Protein abundance in human HEK293 cells carrying inducible KRAB-dCas9 [1-428 of 7704]

HEK293 cells engineered to express KRAB-dCas9 on doxycycline, for CRISPR interference knockdown, were grown in serum-containing medium. Whole-cell lysates were measured by label-free mass spectrometry. HEK293 is a transformed human embryonic kidney line that served as a reference cell type for comparison with stem cells.

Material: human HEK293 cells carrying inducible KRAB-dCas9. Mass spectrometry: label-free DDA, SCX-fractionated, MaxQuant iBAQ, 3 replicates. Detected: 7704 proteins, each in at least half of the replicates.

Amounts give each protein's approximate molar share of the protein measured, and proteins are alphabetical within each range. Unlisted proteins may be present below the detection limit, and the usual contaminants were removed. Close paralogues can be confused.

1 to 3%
gene	protein
H2BC14/H2BC15/H2BC9/…	Histone H2B type 1-M
H4C1	Histone H4

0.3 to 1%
symbol	name
ACTG1	Actin, cytoplasmic 2
ALDOA	Fructose-bisphosphate aldolase A
CFL1	Cofilin-1
CKB	Creatine kinase B-type
EEF1A1/EEF1A1P5	Elongation factor 1-alpha 1
EEF2	Elongation factor 2
ENO1	Alpha-enolase
GAPDH	Glyceraldehyde-3-phosphate dehydrogenase
GSTP1	Glutathione S-transferase P
H1-2	Histone H1.2
H2AC20/H2AC18	Histone H2A type 2-C
HMGB1/HMGB1P1	High mobility group protein B1
HNRNPA2B1	Heterogeneous nuclear ribonucleoproteins A2/B1
HSP90AB1	Heat shock protein HSP 90-beta
HSPA1B/HSPA1A	Heat shock 70 kDa protein 1B
LDHA	L-lactate dehydrogenase A chain
LDHB	L-lactate dehydrogenase B chain
MIF	Macrophage migration inhibitory factor
NPM1	Nucleophosmin
PFN1	Profilin-1
PPIA	Peptidyl-prolyl cis-trans isomerase A
PRDX1	Peroxiredoxin-1
PRDX6	Peroxiredoxin-6
PTMA	Prothymosin alpha
RAN	GTP-binding nuclear protein Ran
RPL36	Large ribosomal subunit protein eL36
RPL4	Large ribosomal subunit protein uL4
RPL6	Large ribosomal subunit protein eL6
RPL7A	Large ribosomal subunit protein eL8
RPLP1	Large ribosomal subunit protein P1
RPLP2	Large ribosomal subunit protein P2
RPS18	Small ribosomal subunit protein uS13
RPS27A	Ubiquitin-ribosomal protein eS31 fusion protein
TAGLN2	Transgelin-2
TPI1	Triosephosphate isomerase
TUBA1B	Tubulin alpha-1B chain
TUBB4B	Tubulin beta-4B chain
TXN	Thioredoxin
VIM	Vimentin
YWHAE	14-3-3 protein epsilon
YWHAZ	14-3-3 protein zeta/delta

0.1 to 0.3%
symbol	name
AHCY	Adenosylhomocysteinase
ANP32A	Acidic leucine-rich nuclear phosphoprotein 32 family member A
ANP32B	Acidic leucine-rich nuclear phosphoprotein 32 family member B
ANXA2/ANXA2P2	Annexin A2
APRT	Adenine phosphoribosyltransferase
ARF1	ADP-ribosylation factor 1
ATP5F1A	ATP synthase F(1) complex subunit alpha, mitochondrial
ATP5F1B	ATP synthase F(1) complex subunit beta, mitochondrial
BANF1	Barrier-to-autointegration factor
CA2	Carbonic anhydrase 2
CALM3/CALM2/CALM1	Calmodulin-3
CCT2	T-complex protein 1 subunit beta
CCT3	T-complex protein 1 subunit gamma
CCT4	T-complex protein 1 subunit delta
CCT5	T-complex protein 1 subunit epsilon
CCT6A	T-complex protein 1 subunit zeta
CCT8	T-complex protein 1 subunit theta
COX6C	Cytochrome c oxidase subunit 6C
CSTB	Cystatin-B
DDX39B	Spliceosome RNA helicase DDX39B
DDX5	Probable ATP-dependent RNA helicase DDX5
DYNLL1	Dynein light chain 1, cytoplasmic
EEF1B2	Elongation factor 1-beta
EEF1G	Elongation factor 1-gamma
EIF4A1	Eukaryotic initiation factor 4A-I
EIF5A/EIF5AL1/EIF5A2	Eukaryotic translation initiation factor 5A-1
ERH	Enhancer of rudimentary homolog
FABP5	Fatty acid-binding protein 5
FKBP1A	Peptidyl-prolyl cis-trans isomerase FKBP1A
FLNA	Filamin-A
GLO1	Lactoylglutathione lyase
GPI	Glucose-6-phosphate isomerase
H2AX/H2AC1	Histone H2AX
H2BC21/H2BC3/H2BC17/…	Histone H2B type 2-E
H3-3A/H3-5	Histone H3.3
HMGB2	High mobility group protein B2
HMGN2	Non-histone chromosomal protein HMG-17
HNRNPA0	Heterogeneous nuclear ribonucleoprotein A0
HNRNPA1	Heterogeneous nuclear ribonucleoprotein A1
HNRNPAB	Heterogeneous nuclear ribonucleoprotein A/B
HNRNPC	Heterogeneous nuclear ribonucleoproteins C1/C2
HNRNPD	Heterogeneous nuclear ribonucleoprotein D0
HNRNPH1	Heterogeneous nuclear ribonucleoprotein H
HNRNPK	Heterogeneous nuclear ribonucleoprotein K
HNRNPL	Heterogeneous nuclear ribonucleoprotein L
HNRNPM	Heterogeneous nuclear ribonucleoprotein M
HNRNPU	Heterogeneous nuclear ribonucleoprotein U
HPRT1	Hypoxanthine-guanine phosphoribosyltransferase
HSP90AA1	Heat shock protein HSP 90-alpha
HSPA8	Heat shock cognate 71 kDa protein
HSPA9	Stress-70 protein, mitochondrial
HSPD1	60 kDa heat shock protein, mitochondrial
KPNB1	Importin subunit beta-1
MDH1	Malate dehydrogenase, cytoplasmic
MDH2	Malate dehydrogenase, mitochondrial
NACA	Nascent polypeptide-associated complex subunit alpha
NAP1L1	Nucleosome assembly protein 1-like 1
NCL	Nucleolin
NEFM	Neurofilament medium polypeptide
NME2	Nucleoside diphosphate kinase B
NONO	Non-POU domain-containing octamer-binding protein
NUTF2	Nuclear transport factor 2
PA2G4	Proliferation-associated protein 2G4
PAICS	Bifunctional phosphoribosylaminoimidazole carboxylase/phosphoribosylaminoimidazole succinocarboxamide synthetase
PARK7	Parkinson disease protein 7
PARP1	Poly [ADP-ribose] polymerase 1
PCBP2	Poly(rC)-binding protein 2
PCMT1	Protein-L-isoaspartate(D-aspartate) O-methyltransferase
PCNA	Proliferating cell nuclear antigen
PEBP1	Phosphatidylethanolamine-binding protein 1
PGAM1	Phosphoglycerate mutase 1
PGK1	Phosphoglycerate kinase 1
PGRMC1	Membrane-associated progesterone receptor component 1
PKM	Pyruvate kinase PKM
PLS3	Plastin-3
PPA1	Inorganic pyrophosphatase
PPIB	Peptidyl-prolyl cis-trans isomerase B
PPP2R1A	Serine/threonine-protein phosphatase 2A 65 kDa regulatory subunit A alpha isoform
PRDX2	Peroxiredoxin-2
PTBP1	Polypyrimidine tract-binding protein 1
PTGES3	Prostaglandin E synthase 3
RACK1	Small ribosomal subunit protein RACK1
RANBP1	Ran-specific GTPase-activating protein
RBMX	RNA-binding motif protein, X chromosome
RHOA	Transforming protein RhoA
RPL10	Large ribosomal subunit protein uL16
RPL10A	Large ribosomal subunit protein uL1
RPL11	Large ribosomal subunit protein uL5
RPL12	Large ribosomal subunit protein uL11
RPL13	Large ribosomal subunit protein eL13
RPL14	Large ribosomal subunit protein eL14
RPL15	Large ribosomal subunit protein eL15
RPL18	Large ribosomal subunit protein eL18
RPL18A	Large ribosomal subunit protein eL20
RPL19	Large ribosomal subunit protein eL19
RPL21	Large ribosomal subunit protein eL21
RPL22	Large ribosomal subunit protein eL22
RPL23	Large ribosomal subunit protein uL14
RPL23A	Large ribosomal subunit protein uL23
RPL24	Large ribosomal subunit protein eL24
RPL26	Large ribosomal subunit protein uL24
RPL27	Large ribosomal subunit protein eL27
RPL27A	Large ribosomal subunit protein uL15
RPL28	Large ribosomal subunit protein eL28
RPL3	Large ribosomal subunit protein uL3
RPL30	Large ribosomal subunit protein eL30
RPL31	Large ribosomal subunit protein eL31
RPL32	Large ribosomal subunit protein eL32
RPL34	Large ribosomal subunit protein eL34
RPL35	Large ribosomal subunit protein uL29
RPL35A	Large ribosomal subunit protein eL33
RPL36AL	Ribosomal protein eL42-like
RPL37A	Large ribosomal subunit protein eL43
RPL38	Large ribosomal subunit protein eL38
RPL5	Large ribosomal subunit protein uL18
RPL7	Large ribosomal subunit protein uL30
RPL8	Large ribosomal subunit protein uL2
RPL9	Large ribosomal subunit protein uL6
RPLP0/RPLP0P6	Large ribosomal subunit protein uL10
RPS11	Small ribosomal subunit protein uS17
RPS12	Small ribosomal subunit protein eS12
RPS13	Small ribosomal subunit protein uS15
RPS14	Small ribosomal subunit protein uS11
RPS15A	Small ribosomal subunit protein uS8
RPS16	Small ribosomal subunit protein uS9
RPS19	Small ribosomal subunit protein eS19
RPS2	Small ribosomal subunit protein uS5
RPS20	Small ribosomal subunit protein uS10
RPS21	Small ribosomal subunit protein eS21
RPS23	Small ribosomal subunit protein uS12
RPS25	Small ribosomal subunit protein eS25
RPS26/RPS26P11	Small ribosomal subunit protein eS26
RPS27L	Ribosomal protein eS27-like
RPS28	Small ribosomal subunit protein eS28
RPS29	Small ribosomal subunit protein uS14
RPS3	Small ribosomal subunit protein uS3
RPS3A	Small ribosomal subunit protein eS1
RPS4X	Small ribosomal subunit protein eS4, X isoform
RPS5	Small ribosomal subunit protein uS7
RPS6	Small ribosomal subunit protein eS6
RPS7	Small ribosomal subunit protein eS7
RPS8	Small ribosomal subunit protein eS8
RPS9	Small ribosomal subunit protein uS4
RPSA/RPSA2	Small ribosomal subunit protein uS2
S100A11	Protein S100-A11
SET	Protein SET
SFPQ	Splicing factor, proline- and glutamine-rich
SLC25A6	ADP/ATP translocase 3
SNRPD2	Small nuclear ribonucleoprotein Sm D2
SNRPD3	Small nuclear ribonucleoprotein Sm D3
SNRPE	Small nuclear ribonucleoprotein E
SNRPG/SNRPGP15	Small nuclear ribonucleoprotein G
SOD1	Superoxide dismutase [Cu-Zn]
SRP9	Signal recognition particle 9 kDa protein
SRSF2	Serine/arginine-rich splicing factor 2
SRSF3	Serine/arginine-rich splicing factor 3
SRSF7	Serine/arginine-rich splicing factor 7
SSBP1	Single-stranded DNA-binding protein, mitochondrial
STIP1	Stress-induced-phosphoprotein 1
SUB1	Activated RNA polymerase II transcriptional coactivator p15
SUMO2/SUMO4	Small ubiquitin-related modifier 2
TALDO1	Transaldolase
TBCA	Tubulin-specific chaperone A
TCP1	T-complex protein 1 subunit alpha
TKT	Transketolase
TMSB10	Thymosin beta-10
TPM3	Tropomyosin alpha-3 chain
TPT1	Translationally-controlled tumor protein
TRIM28	Transcription intermediary factor 1-beta
TUBB	Tubulin beta chain
UCHL1	Ubiquitin carboxyl-terminal hydrolase isozyme L1
XRCC6	X-ray repair cross-complementing protein 6

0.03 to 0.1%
symbol	protein_name
ACAT1	Acetyl-CoA acetyltransferase, mitochondrial
ACLY	ATP-citrate synthase
ACP1	Low molecular weight phosphotyrosine protein phosphatase
ACTC1/ACTA1	Actin, alpha cardiac muscle 1
ACTN4	Alpha-actinin-4
ACTR2	Actin-related protein 2
AK2	Adenylate kinase 2, mitochondrial
ANP32E	Acidic leucine-rich nuclear phosphoprotein 32 family member E
ANXA5	Annexin A5
APEX1	DNA repair nuclease/redox regulator APEX1
ARHGDIA	Rho GDP-dissociation inhibitor 1
ATIC	Bifunctional purine biosynthesis protein ATIC
ATP1B3	Sodium/potassium-transporting ATPase subunit beta-3
ATP5F1C	ATP synthase F(1) complex subunit gamma, mitochondrial
ATP5MG	ATP synthase F(0) complex subunit g, mitochondrial
ATP5MK	ATP synthase F(0) complex subunit k, mitochondrial
ATP5PD	ATP synthase peripheral stalk subunit d, mitochondrial
BCAP31	B-cell receptor-associated protein 31
BSG	Basigin
BTF3L4	Transcription factor BTF3 homolog 4
BUB3	Mitotic checkpoint protein BUB3
C1QBP	Complement component 1 Q subcomponent-binding protein, mitochondrial
CACYBP	Calcyclin-binding protein
CALR	Calreticulin
CANX	Calnexin
CBX3	Chromobox protein homolog 3
CCT7	T-complex protein 1 subunit eta
CDC37	Hsp90 co-chaperone Cdc37
CLIC1	Chloride intracellular channel protein 1
CLTA	Clathrin light chain A
CLTC	Clathrin heavy chain 1
COTL1	Coactosin-like protein
COX4I1	Cytochrome c oxidase subunit 4 isoform 1, mitochondrial
COX5B	Cytochrome c oxidase subunit 5B, mitochondrial
COX6B1	Cytochrome c oxidase subunit 6B1
COX7A2	Cytochrome c oxidase subunit 7A2, mitochondrial
CS	Citrate synthase, mitochondrial
CSE1L	Exportin-2
CYCS	Cytochrome c
DDT/DDTL	D-dopachrome decarboxylase
DDX21	Nucleolar RNA helicase 2
DDX3X	ATP-dependent RNA helicase DDX3X
DHX15	ATP-dependent RNA helicase DHX15
DHX9	ATP-dependent RNA helicase A
DNAJC8	DnaJ homolog subfamily C member 8
DPY30	Protein dpy-30 homolog
DSTN	Destrin
DUT	Deoxyuridine 5'-triphosphate nucleotidohydrolase, mitochondrial
ECHS1	Enoyl-CoA hydratase, mitochondrial
EEF1D	Elongation factor 1-delta
EIF1	Eukaryotic translation initiation factor 1
EIF1AX	Eukaryotic translation initiation factor 1A, X-chromosomal
EIF2S3/EIF2S3B	Eukaryotic translation initiation factor 2 subunit 3
EIF3A	Eukaryotic translation initiation factor 3 subunit A
EIF3B	Eukaryotic translation initiation factor 3 subunit B
EIF3E	Eukaryotic translation initiation factor 3 subunit E
EIF3F	Eukaryotic translation initiation factor 3 subunit F
EIF4A3	Eukaryotic initiation factor 4A-III
EIF4G1	Eukaryotic translation initiation factor 4 gamma 1
EIF4H	Eukaryotic translation initiation factor 4H
ELAVL1	ELAV-like protein 1
ELOC	Elongin-C
EPRS1	Bifunctional glutamate/proline--tRNA ligase
ETFB	Electron transfer flavoprotein subunit beta
EZR	Ezrin
FASN	Fatty acid synthase
FAU	Ubiquitin-like FUBI-ribosomal protein eS30 fusion protein
FBL	rRNA 2'-O-methyltransferase fibrillarin
FKBP4	Peptidyl-prolyl cis-trans isomerase FKBP4
FSCN1	Fascin
FUBP1	Far upstream element-binding protein 1
FUS	RNA-binding protein FUS
G3BP1	Ras GTPase-activating protein-binding protein 1
GART	Trifunctional purine biosynthetic protein adenosine-3
GDI2	Rab GDP dissociation inhibitor beta
GOT2	Aspartate aminotransferase, mitochondrial
GSTO1	Glutathione S-transferase omega-1
H2AZ2/H2AZ1	Histone H2A.V
H3-7	Histone H3-7
HINT1	Adenosine 5'-monophosphoramidase HINT1
HMGB3	High mobility group protein B3
HNRNPA3	Heterogeneous nuclear ribonucleoprotein A3
HNRNPDL	Heterogeneous nuclear ribonucleoprotein D-like
HNRNPF	Heterogeneous nuclear ribonucleoprotein F
HNRNPH3	Heterogeneous nuclear ribonucleoprotein H3
HNRNPR	Heterogeneous nuclear ribonucleoprotein R
HSP90B1	Endoplasmin
HSPA4	Heat shock 70 kDa protein 4
HSPA5	Endoplasmic reticulum chaperone BiP
HSPE1	10 kDa heat shock protein, mitochondrial
IGF2BP1	Insulin-like growth factor 2 mRNA-binding protein 1
ILF2	Interleukin enhancer-binding factor 2
ILF3	Interleukin enhancer-binding factor 3
IMPDH2	Inosine-5'-monophosphate dehydrogenase 2
IPO5	Importin-5
KHDRBS1	KH domain-containing, RNA-binding, signal transduction-associated protein 1
KHSRP	Far upstream element-binding protein 2
KPNA2	Importin subunit alpha-1
LMNB1	Lamin-B1
LRRC59	Leucine-rich repeat-containing protein 59
MACROH2A1	Core histone macro-H2A.1
MAGOHB	Protein mago nashi homolog 2
MAPRE1	Microtubule-associated protein RP/EB family member 1
MAT2A	S-adenosylmethionine synthase isoform type-2
MATR3	Matrin-3
MCM6	DNA replication licensing factor MCM6
MOB4	MOB-like protein phocein
MT-CO2	Cytochrome c oxidase subunit 2
MTHFD1	C-1-tetrahydrofolate synthase, cytoplasmic
MYH9	Myosin-9
MYL12A/MYL12B	Myosin regulatory light chain 12A
MYL6	Myosin light polypeptide 6
NASP	Nuclear autoantigenic sperm protein
NDUFA4	Cytochrome c oxidase subunit NDUFA4
NEFL	Neurofilament light polypeptide
NOP58	Nucleolar protein 58
OAT	Ornithine aminotransferase, mitochondrial
OLA1	Obg-like ATPase 1
P4HB	Protein disulfide-isomerase
PABPC1	Polyadenylate-binding protein
PAFAH1B2	Platelet-activating factor acetylhydrolase IB subunit alpha2
PCBP1	Poly(rC)-binding protein 1
PDCD5	Programmed cell death protein 5
PDIA3	Protein disulfide-isomerase A3
PDIA6	Protein disulfide-isomerase A6
PFDN2	Prefoldin subunit 2
PHB1	Prohibitin 1
PHB2	Prohibitin-2
PHGDH	D-3-phosphoglycerate dehydrogenase
PIN4	Peptidyl-prolyl cis-trans isomerase NIMA-interacting 4
PNP	Purine nucleoside phosphorylase
PPP1CA	Serine/threonine-protein phosphatase PP1-alpha catalytic subunit
PPP2CB	Serine/threonine-protein phosphatase 2A catalytic subunit beta isoform
PRDX3	Thioredoxin-dependent peroxide reductase, mitochondrial
PRKCSH	Glucosidase 2 subunit beta
PRMT1	Protein arginine N-methyltransferase 1
PRPF19	Pre-mRNA-processing factor 19
PRPS1	Ribose-phosphate pyrophosphokinase 1
PSMA1	Proteasome subunit alpha type-1
PSMA3	Proteasome subunit alpha type-3
PSMA4	Proteasome subunit alpha type-4
PSMA5	Proteasome subunit alpha type-5
PSMA6	Proteasome subunit alpha type-6
PSMB1	Proteasome subunit beta type-1
PSMB2	Proteasome subunit beta type-2
PSMB3	Proteasome subunit beta type-3
PSMB5	Proteasome subunit beta type-5
PSMB6	Proteasome subunit beta type-6
PSME3	Proteasome activator complex subunit 3
PTMS	Parathymosin
RAB11B	Ras-related protein Rab-11B
RAB7A	Ras-related protein Rab-7a
RAC1	Ras-related C3 botulinum toxin substrate 1
RAD23B	UV excision repair protein RAD23 homolog B
RANGAP1	Ran GTPase-activating protein 1
RAP1A	Ras-related protein Rap-1A
RBBP7	Histone-binding protein RBBP7
RBM8A	RNA-binding protein 8A
RCC1	Regulator of chromosome condensation
RCC2	Protein RCC2
RPL13A	Large ribosomal subunit protein uL13
RPL17	Large ribosomal subunit protein uL22
RPL29	Large ribosomal subunit protein eL29
RPS10	
RPS17	Small ribosomal subunit protein eS17
RPS24	Small ribosomal subunit protein eS24
RSL1D1	Ribosomal L1 domain-containing protein 1
RTCB	RNA-splicing ligase RtcB homolog
RUVBL1	RuvB-like 1
RUVBL2	RuvB-like 2
S100A10	Protein S100-A10
SERBP1	SERPINE1 mRNA-binding protein 1
SFXN1	Sideroflexin-1
SHMT2	Serine hydroxymethyltransferase, mitochondrial
SLC25A3	Solute carrier family 25 member 3
SLIRP	SRA stem-loop-interacting RNA-binding protein, mitochondrial
SNRNP70	U1 small nuclear ribonucleoprotein 70 kDa
SNRPA1	U2 small nuclear ribonucleoprotein A'
SNRPB/SNRPN	Small nuclear ribonucleoprotein-associated proteins B and B'
SNRPD1	Small nuclear ribonucleoprotein Sm D1
SNRPF	Small nuclear ribonucleoprotein F
SNU13	NHP2-like protein 1
SOD2	Superoxide dismutase [Mn], mitochondrial
SRP14	Signal recognition particle 14 kDa protein
SRSF1	Serine/arginine-rich splicing factor 1
SRSF4	Serine/arginine-rich splicing factor 4
SSB	Lupus La protein
SSRP1	FACT complex subunit SSRP1
ST13/ST13P5/ST13P4	Hsc70-interacting protein
STMN1	Stathmin
SYNCRIP	Heterogeneous nuclear ribonucleoprotein Q
TARS1	Threonine--tRNA ligase 1, cytoplasmic
TIMM13	Mitochondrial import inner membrane translocase subunit Tim13
TMA7B/TMA7	Translation machinery-associated protein 7B
TOMM7	Mitochondrial import receptor subunit TOM7 homolog
TRA2B	Transformer-2 protein homolog beta
TUFM	Elongation factor Tu, mitochondrial
U2AF1	Splicing factor U2AF 35 kDa subunit
U2AF2	Splicing factor U2AF 65 kDa subunit
UBA1	Ubiquitin-like modifier-activating enzyme 1
UBE2D3/UBE2D2	Ubiquitin-conjugating enzyme E2 D3
UBE2I	SUMO-conjugating enzyme UBC9
UBE2M	NEDD8-conjugating enzyme Ubc12
UBE2N	Ubiquitin-conjugating enzyme E2 N
VCP	Transitional endoplasmic reticulum ATPase
VDAC1	Non-selective voltage-gated ion channel VDAC1
VDAC2	Non-selective voltage-gated ion channel VDAC2
XPO1	Exportin-1
XRCC5	X-ray repair cross-complementing protein 5
YBX1	Y-box-binding protein 1
YWHAB	14-3-3 protein beta/alpha
YWHAG	14-3-3 protein gamma
YWHAQ	14-3-3 protein theta

Histones, cyclophilin A, MIF, enolase, elongation factor 1-alpha, cytoskeletal proteins and ribosomal proteins dominate the top of the list. Creatine kinase B and vimentin are also among the abundant proteins, in line with the mesenchymal and neuronal-like traits reported for HEK293.